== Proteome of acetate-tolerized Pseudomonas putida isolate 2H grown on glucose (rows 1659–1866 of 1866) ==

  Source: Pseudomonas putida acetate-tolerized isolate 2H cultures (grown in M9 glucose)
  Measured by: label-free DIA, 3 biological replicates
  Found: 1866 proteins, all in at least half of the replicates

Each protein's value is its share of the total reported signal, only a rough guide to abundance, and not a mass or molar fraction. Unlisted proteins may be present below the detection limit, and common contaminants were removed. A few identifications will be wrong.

rank,gene,protein_id,description,abundance (ppm)
1659,csdA,Q9Z408,Probable cysteine desulfurase,20
1660,nnrD,Q88DC8,ADP-dependent (S)-NAD(P)H-hydrate dehydratase,20
1661,PP_4051,Q88FN8,Malto-oligosyltrehalose trehalohydrolase,20
1662,PP_2308,Q88KI2,"Acyl-CoA thioesterase II, putative",20
1663,PP_0294,Q88R40,"Glycine betaine/L-proline ABC transporter, ATP-binding subunit",20
1664,PP_0735,Q88PW3,"Molybdopterin biosynthesis MoeB protein, putative",20
1665,PP_4906,Q88DC1,HDOD domain-containing protein,20
1666,mdh,Q88Q44,Probable malate dehydrogenase,20
1667,PP_4399,Q88EQ4,"Glutamine synthetase, putative",20
1668,PP_1806,Q88LX1,Arabinose 5-phosphate isomerase,20
1669,PP_3622,Q88GU5,"Isoquinoline 1-oxidoreductase, beta subunit, putative",20
1670,nuoK,Q88FG8,NADH-quinone oxidoreductase subunit K,20
1671,PP_4799,Q88DM6,"Muramoyltetrapeptide carboxypeptidase, putative",20
1672,PP_5012,Q88D16,Ubiquinone biosynthesis accessory factor UbiJ,19
1673,PP_3823,Q88GA2,Cytochrome c-type protein,19
1674,PP_0908,Q88PE2,DUF1513 domain-containing protein,19
1675,PP_0318,Q88R16,DUF904 domain-containing protein,19
1676,PP_4601,Q88E66,"Transcriptional regulator, LysR family",19
1677,hemA,Q88PW6,Glutamyl-tRNA reductase,18
1678,uvrC,Q88FJ7,UvrABC system protein C,18
1679,rimK,Q88R85,Probable alpha-L-glutamate ligase,18
1680,phaN,Q88HR7,Phenylacetic acid degradation transcriptional repressor,18
1681,PP_4988,Q88D40,"Type IV pili sensor histidine kinase/response regulator, PilL/ChpA fusion protein",18
1682,PP_5382,Q88C01,Exported protein,18
1683,PP_2942,Q88IQ7,Response regulator,18
1684,PP_0181,Q88RE9,TIGR02647 family protein,18
1685,PP_1523,Q88MP7,Uncharacterized protein,18
1686,nhaP2,Q88CW4,K(+)/H(+) antiporter NhaP2,18
1687,PP_0141,Q88RI8,"ABC transporter, ATP-binding protein, putative",18
1688,gacS,Q88MC3,Histidine kinase,18
1689,lgt,Q88CN8,Phosphatidylglycerol--prolipoprotein diacylglyceryl transferase,18
1690,PP_1125,Q88NS9,"Helicase, putative",18
1691,PP_1778,Q88LZ8,Transport permease protein,18
1692,PP_0053,Q88RS6,Sulfide:quinone oxidoreductase,18
1693,PP_2893,Q88IV6,Translocation and assembly module TamB C-terminal domain-containing protein,18
1694,pcm,Q88MF0,Protein-L-isoaspartate O-methyltransferase,18
1695,PP_5163,Q88CL7,"Acetyltransferase, CysE/LacA/LpxA/NodL family",18
1696,PP_3558,Q88H07,"Amino acid transporter, periplasmic amino acid-binding protein, putative",17
1697,PP_3509,Q88H56,Glyoxalase family protein,17
1698,PP_1761,Q88M14,Sensory box protein/GGDEF family protein,17
1699,PP_1135,Q88NS0,Uncharacterized protein,17
1700,PP_4218,Q88F80,Lipase/esterase family protein,17
1701,eutC,Q88QF2,Ethanolamine ammonia-lyase small subunit,17
1702,PP_4954,Q88D73,Uncharacterized protein,17
1703,PP_1633,Q88ME0,Quorum-sensing-regulated virulence factor,17
1704,PP_5174,Q88CK6,"Efflux membrane fusion protein, RND family",17
1705,PP_0550,Q88QE4,NAD(P)-binding domain-containing protein,17
1706,dusB,Q88DK5,tRNA-dihydrouridine synthase B,17
1707,PP_2950,Q88IP9,Nuclear transport factor 2 family protein,17
1708,PP_4657,Q88E11,"Metallopeptidase, zinc binding",17
1709,PP_4173,Q88FC5,Histidine kinase,17
1710,PP_2460,Q88K32,Inosine-uridine preferring nucleoside hydrolase,16
1711,PP_4495,Q88EG8,Aromatic amino acid transporter,16
1712,PP_4804,Q88DM1,"Lipoprotein, rare lipoprotein A family",16
1713,fdhE,Q88QJ9,Protein FdhE homolog,16
1714,PP_2387,Q88KA3,SGNH/GDSL hydrolase family protein,16
1715,smc,Q88F23,Chromosome partition protein Smc,16
1716,nuoM,Q88FG6,"NADH dehydrogenase I, M subunit",16
1717,pncB,Q88DF7,Nicotinate phosphoribosyltransferase,16
1718,PP_2015,Q88LC0,DUF1315 family protein,16
1719,PP_3591,Q88GX6,"Malate dehydrogenase, putative",16
1720,PP_5057,Q88CX3,"Peptidase, M23/M37 family",16
1721,lolC,Q88KY5,"Lipoprotein releasing system, permease protein",16
1722,PP_0375,Q88QV9,Prolyl oligopeptidase family protein,16
1723,PP_4921,Q88DA6,"Transporter, NCS1 nucleoside transporter family",16
1724,PP_1759,Q88M16,DSBA-like thioredoxin domain-containing protein,16
1725,PP_5147,Q88CN3,"Hydrolase, haloacid dehalogenase-like family",15
1726,recC,Q88DZ4,RecBCD enzyme subunit RecC,15
1727,glyA1,Q88R12,Serine hydroxymethyltransferase 1,15
1728,motA,Q88EW6,Flagellar motor protein MotA,15
1729,PP_1526,Q88MP4,"Beta-(1-3)-glucosyl transferase, putative",15
1730,PP_4460,Q88EK2,"Transcriptional regulator, LysR family",15
1731,moaC,Q88NC0,Cyclic pyranopterin monophosphate synthase,15
1732,PP_2484,Q88K09,"Transcriptional regulator, ArsR family",15
1733,PP_3602,Q88GW5,Ketoglutarate semialdehyde dehydrogenase,15
1734,PP_2656,Q88JJ3,Phosphate-binding protein PstS,15
1735,PP_1648,Q88MC5,Uncharacterized protein,15
1736,PP_4002,Q88FT0,"ATPase, AAA family",15
1737,PP_4576,Q88E90,Allophanate hydrolase subunit,14
1738,PP_0030,Q88RU9,Histidine kinase,14
1739,PP_0938,Q88PB2,YhdP central domain-containing protein,14
1740,tonB,Q88C75,"Ferric siderophore transport system, periplasmic binding protein TonB",14
1741,PP_1310,Q88NA2,Serine aminopeptidase S33 domain-containing protein,14
1742,flgL,Q88ES3,Flagellar hook-associated protein FlgL,14
1743,fliA,Q88EW1,RNA polymerase sigma factor FliA,14
1744,fliL,Q88EU4,Flagellar protein FliL,14
1745,lpdV,Q88EP9,Dihydrolipoyl dehydrogenase,14
1746,pstB2,Q88C57,Phosphate import ATP-binding protein PstB 2,14
1747,ntrB,Q88CY2,Histidine kinase,14
1748,PP_1721,Q88M53,"Hydrolase, haloacid dehalogenase-like family",14
1749,PP_2533,Q88JW4,D-isomer specific 2-hydroxyacid dehydrogenase family protein,14
1750,PP_2422,Q88K69,Alkyl hydroperoxide reductase AhpD,14
1751,oprG,Q88QI8,Outer membrane protein OprG,14
1752,PP_4817,Q88DK8,MaoC domain protein,13
1753,PP_0594,Q88QA0,"Transcriptional regulator, TetR family",13
1754,PP_4213,Q88F85,"Dipeptidase, putative",13
1755,PP_1201,Q88NK6,Bacterial virulence domain-containing protein,13
1756,PP_4593,Q88E73,DUF465 domain-containing protein,13
1757,PP_2053,Q88L82,DUF3144 domain-containing protein,13
1758,envZ,Q88R86,Histidine kinase,13
1759,PP_4753,Q88DS0,"N-methylproline demethylase, putative",13
1760,PP_2806,Q88J43,"Transcriptional regulator, TetR family",13
1761,PP_4396,Q88EQ7,Flagellar biosynthesis protein FlgN,13
1762,dsrE,Q88FT9,DsrE protein,13
1763,PP_1087,Q88NW6,"Outer membrane protein, OmpA family",13
1764,PP_4574,Q88E92,VWA domain-containing protein,13
1765,PP_4582,Q88E84,Uncharacterized protein,13
1766,rnz,Q88FQ4,Ribonuclease Z,12
1767,PP_5019,Q88D10,Ribosomal RNA small subunit methyltransferase E,12
1768,PP_1899,Q88LN0,ExbD/TolR family protein,12
1769,PP_1349,Q88N66,Corrinoid adenosyltransferase,12
1770,nrdR,Q88QI0,Transcriptional repressor NrdR,12
1771,selU,Q88PM7,tRNA 2-selenouridine synthase,12
1772,PP_0614,Q88Q81,"N-carbamoyl-beta-alanine amidohydrolase, putative",12
1773,PP_0983,Q88P70,LPS export ABC transporter permease LptG,12
1774,PP_0299,Q88R35,Uncharacterized protein,12
1775,PP_2305,Q88KI5,PNPLA domain-containing protein,12
1776,PP_3087,Q88IB2,"Excinuclease ABC, A subunit, putative",12
1777,hyi,Q88F02,Hydroxypyruvate isomerase,11
1778,PP_1274,Q88ND8,"Oxidoreductase, short-chain dehydrogenase/reductase family",11
1779,PP_0624,Q88Q72,Laccase domain protein,11
1780,PP_4785,Q88DN9,Sel1 repeat family protein,11
1781,PP_3798,Q88GC6,Thiamine pyrophosphate-binding protein,11
1782,kup,Q88NK7,Probable potassium transport system protein Kup,11
1783,cysZ,Q88PR3,Sulfate transporter CysZ,11
1784,PP_4585,Q88E81,"RNA methyltransferase, TrmH family",11
1785,htpX,Q88LQ8,Protease HtpX,10
1786,PP_4059,Q88FN0,"Trehalose synthase, putative",10
1787,PP_2003,Q88LD2,Lipoprotein,10
1788,PP_0488,Q88QK2,"Oxidoreductase, short chain dehydrogenase/reductase family",10
1789,PP_0639,Q88Q59,DUF4276 family protein,10
1790,PP_0887,Q88PG3,Histidine kinase,10
1791,PP_1077,Q88NX6,Cys-tRNA(Pro)/Cys-tRNA(Cys) deacylase,10
1792,PP_4154,Q88FE3,"ThrB family protein/aminotransferase, class III",10
1793,PP_3135,Q88I66,"Glycosyl transferase, putative",9.9
1794,cycA,Q88DI5,D-serine/D-alanine/glycine transporter,9.8
1795,ssuE,Q88R97,FMN reductase (NADPH),9.8
1796,recJ,Q88MU1,Single-stranded-DNA-specific exonuclease RecJ,9.8
1797,acoC,Q88QE1,"Acetoin dehydrogenase, dihydrolipoamide acetyltransferase component",9.7
1798,PP_0263,Q88R71,Sigma-54 dependent response regulator,9.7
1799,PP_3801,Q88GC3,"Cation ABC transporter, periplasmic cation-binding protein, putative",9.7
1800,PP_2968,Q88IN1,Nickel/cobalt efflux system,9.6
1801,PP_4933,Q88D94,Metal ABC transporter ATPase,9.5
1802,pabB,Q88KG1,"Para-aminobenzoate synthase, component I",9.3
1803,PP_2628,Q88JM1,"ABC transporter, ATP-binding protein",9.2
1804,PP_0354,Q88QY0,CBS domain protein,9.2
1805,cobT,Q88M95,Nicotinate-nucleotide--dimethylbenzimidazole phosphoribosyltransferase,9.1
1806,PP_1359,Q88N57,Membrane protein FxsA,9.1
1807,PP_0119,Q88RL0,"Transcriptional regulator, Fur family",9
1808,PP_0046,Q88RT3,"Porin, putative",9
1809,rlmD,Q88MB9,23S rRNA (uracil(1939)-C(5))-methyltransferase RlmD,9
1810,PP_0055,Q88RS4,"Transcriptional regulator, LysR family",8.9
1811,PP_1642,Q88MD1,DNA-3-methyladenine glycosylase I,8.7
1812,PP_1970,Q88LG3,"Lipoprotein, putative",8.7
1813,dadX,Q88CB2,"Alanine racemase, catabolic",8.7
1814,PP_1406,Q88N10,DUF4917 domain-containing protein,8.6
1815,PP_2317,Q88KH3,"ABC transporter, ATP-binding protein, putative",8.4
1816,PP_0582,Q88QB2,Thiolase family protein,8.4
1817,moeA,Q88L14,Molybdopterin biosynthesis MoeA protein,8.4
1818,PP_4916,Q88DB1,Esterase,8.3
1819,PP_4949,Q88D78,TldD/PmbA family protein,8.3
1820,PP_4261,Q88F38,Cation-transporting P-type ATPase,8.3
1821,PP_1517,Q88MQ3,RND efflux transporter,8.2
1822,PP_2354,Q88KD6,Sensory box histidine kinase/response regulator,8.2
1823,PP_0319,Q88R15,Cell division protein ZapA,8
1824,nhaA2,Q88FW9,Na(+)/H(+) antiporter NhaA 2,7.9
1825,PP_4362,Q88EU1,HPt domain-containing protein,7.9
1826,PP_0132,Q88RJ7,Histidine kinase,7.8
1827,PP_5389,Q88BZ4,Isoprenylcysteine carboxyl methyltransferase,7.8
1828,PP_2475,Q88K18,"Transcriptional regulator, TetR family",7.7
1829,PP_3808,Q88GB6,Antibiotic synthesis protein MbtH,7.6
1830,PP_2507,Q88JY6,"Oxidoreductase, short-chain dehydrogenase/reductase family",7.6
1831,PP_3092,Q88IA7,Type IV / VI secretion system DotU domain-containing protein,7.6
1832,PP_1879,Q88LQ0,Uncharacterized protein,7.6
1833,PP_0426,Q88QR2,"Membrane protein, putative",7.4
1834,nicR,Q88FY0,HTH-type transcriptional repressor NicR,7.2
1835,uppS,Q88MH6,"Ditrans,polycis-undecaprenyl-diphosphate synthase ((2E,6E)-farnesyl-diphosphate specific)",7.2
1836,PP_4146,Q88FF1,"Peptide ABC transporter, periplamic peptide-binding protein",7.2
1837,PP_4151,Q88FE6,Excisionase domain protein,7.1
1838,PP_3954,Q88FX3,"Periplasmic binding protein, putative",7
1839,thiL,Q88QH4,Thiamine-monophosphate kinase,6.9
1840,PP_0883,Q88PG7,"Porin, putative",6.8
1841,rnpA,P0A167,Ribonuclease P protein component,6.8
1842,uhpA,Q88QS8,DNA-binding response regulator UhpA,6.8
1843,lrp,Q88CB0,Leucine-responsive regulatory protein,6.6
1844,PP_1453,Q88MW5,MutT/nudix family protein,6.4
1845,PP_5391,Q88BZ2,Uncharacterized protein,6.3
1846,PP_5202,Q88CH9,Cell division protein ZapA,6.2
1847,PP_2296,Q88KJ4,MarR family transcriptional regulator,6.2
1848,PP_3599,Q88GW8,5-dehydro-4-deoxyglucarate dehydratase,5.8
1849,PP_4942,Q88D85,GNAT family N-acetyltransferase,5.1
1850,PP_3166,Q88I35,"Catechol 1,2-dioxygenase",5.1
1851,PP_1062,Q88NZ1,MutT/nudix family protein,5
1852,PP_1487,Q88MT1,Tellurite resistance TerB family protein,4.9
1853,PP_3364,Q88HJ2,Response regulator,4.9
1854,PP_3534,Q88H31,"Transcriptional regulator, LysR family",4.8
1855,PP_1458,Q88MW0,Metabolite-proton symporter,4.8
1856,PP_3227,Q88HX6,"Transcriptional regulator, LysR family",4.6
1857,PP_2552,Q88JU5,DOPA decarboxylase,4.2
1858,hutH,Q88CZ7,Histidine ammonia-lyase,4
1859,PP_0280,Q88R54,"Amino acid ABC transporter, permease protein",3.8
1860,PP_4245,Q88F54,"Siderophore biosynthesis protein, putative",3.7
1861,PP_4863,Q88DG2,"Branched-chain amino acid ABC transporter, ATP-binding protein",3.6
1862,aat,Q88FS7,Leucyl/phenylalanyl-tRNA--protein transferase,2.7
1863,PP_0264,Q88R70,Histidine kinase,2.7
1864,PP_5365,Q88C18,"Cyclopropane-fatty-acyl-phospholipid synthase, putative",2.1
1865,oprC,Q88DI7,Outer membrane copper receptor OprC,1.7
1866,fadDx,Q88KS6,Acyl-CoA ligase,1.3